Saccharomyces cerevisiae RPC82, DNA-directed RNA polymerase III subunit RPC3 [P32349]

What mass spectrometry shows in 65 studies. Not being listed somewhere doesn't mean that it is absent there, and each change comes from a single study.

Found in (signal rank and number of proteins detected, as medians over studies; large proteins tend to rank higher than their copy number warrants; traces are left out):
  cultured cells | rank 1300 of 3400 (59 studies, middle half 1100 to 1700)

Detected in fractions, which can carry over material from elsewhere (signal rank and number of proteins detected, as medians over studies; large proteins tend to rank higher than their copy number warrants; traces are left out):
  cultured cells, chromatin | rank 320 of 4300 (2 studies, 300 to 340)
  cultured cells, 78,000 g pellet | rank 640 of 2800 (1 study)
  cultured cells, 24,000 g pellet | rank 750 of 3400 (1 study)
  cultured cells, ribosomes | rank 560 of 1900 (1 study)
  cultured cells, 12,000 g pellet | rank 950 of 3600 (1 study)
  cultured cells, nucleus | rank 990 of 3400 (1 study)

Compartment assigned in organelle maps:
  nucleus | yeast cells

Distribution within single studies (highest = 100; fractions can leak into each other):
  fractions of cultured cells: 24,000 g pellet 100, 78,000 g pellet 100, 12,000 g pellet 86, 1,000 g pellet 58, down to cytosol 45

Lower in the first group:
  tunicamycin (4 h) vs untreated — wild-type Saccharomyces cerevisiae cells grown in SCD medium — 2.2-fold (n=4)
  tunicamycin (4 h) vs untreated, in rpn4 deletion cells — wild-type Saccharomyces cerevisiae cells grown in SCD medium — 1.7-fold (n=4)
  nitrogen limitation (C/N 30) vs carbon limitation — Saccharomyces cerevisiae chemostat cultures at dilution rate 0.2 per hour — 1.6-fold (n=2)
  nitrogen limitation (C/N 50) vs carbon limitation — Saccharomyces cerevisiae chemostat cultures at dilution rate 0.2 per hour — 1.8-fold (n=2)
  nitrogen limitation (C/N 115) vs carbon limitation — Saccharomyces cerevisiae chemostat cultures at dilution rate 0.2 per hour — 1.8-fold (n=2)
  heat stress 37 °C for 30 min vs 25 °C, both with bortezomib — Saccharomyces cerevisiae cells in culture, treated with bortezomib — 1.8-fold (n=3)
  Zeocin vs untreated, in wild-type cells — chromatin fraction of alpha-factor G1-arrested Saccharomyces cerevisiae cells — 2-fold (n=3)
  42 °C for 60 min vs 25 °C, wild type — Saccharomyces cerevisiae cells — 1.8-fold (n=3)

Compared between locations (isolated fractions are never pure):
  pellet vs supernatant fraction, unstressed — high-speed sedimentation fractions of cross-linked lysate of Saccharomyces cerevisiae cells expressing Myc-tagged Tpk3 — 2.6-fold higher (n=3)

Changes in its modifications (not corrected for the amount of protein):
  S394 phosphorylation (P32349): rapamycin for 1 h vs untreated, in npr1 deletion cells — Saccharomyces cerevisiae cells grown in synthetic dextrose complete medium — 2.2-fold lower (n=3)
  S394 phosphorylation (P32349): heat shock vs exponential growth, both untreated — Saccharomyces cerevisiae cells grown in SD medium — 4.2-fold lower (n=3)
  S394 phosphorylation (P32349): nitrogen starvation vs exponential growth, wild type — Saccharomyces cerevisiae wild-type cells grown in synthetic dextrose complete medium — 2-fold lower (n=6)